ME2, Malic enzyme in Cavia porcellus

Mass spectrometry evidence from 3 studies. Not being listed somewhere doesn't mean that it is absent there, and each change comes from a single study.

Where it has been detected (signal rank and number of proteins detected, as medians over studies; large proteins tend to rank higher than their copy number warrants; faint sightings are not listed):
* retina | #480 of 6600 (1 study)
* sclera | #1100 of 6100 (1 study)
* choroid | #1600 of 6700 (1 study)
* cochlea | #730 of 1300 (1 study)

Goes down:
* left ventricle free wall of guinea pig hearts; aortic constriction plus isoproterenol heart failure vs sham control: 1.6-fold (n=4)